# Gallus gallus PITPNA, Uncharacterized protein

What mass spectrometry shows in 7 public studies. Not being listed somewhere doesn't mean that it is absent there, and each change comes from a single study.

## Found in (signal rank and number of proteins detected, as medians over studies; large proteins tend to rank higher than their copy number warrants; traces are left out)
  chondrogenic micromass culture	#1300 of 5900 (1 study)
  embryonic fibroblasts	#1100 of 2300 (1 study)
  bursa of Fabricius (Gallus gallus with Reticuloendotheliosis virus)	#1900 of 5600 (1 study)
  brain	#2000 of 6300 (1 study)
  midbrain	#2200 of 5800 (1 study)
  liver	#3300 of 5300 (1 study)

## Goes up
  day 15 vs day 1 of chondrogenic culture, in chondrogenic micromass cultures from chicken embryonic limb bud chondroprogenitor cells: 2.1x (n=3)
  day 6 vs day 1 of chondrogenic culture, in chondrogenic micromass cultures from chicken embryonic limb bud chondroprogenitor cells: 1.6x (n=3)

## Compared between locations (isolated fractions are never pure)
  migrasomes (collagen) vs cell body, in Gallus gallus embryo cells: 1.4x lower (n=3)
  migrasomes (trypsin) vs cell body, in Gallus gallus embryo cells: 1.8x lower (n=2)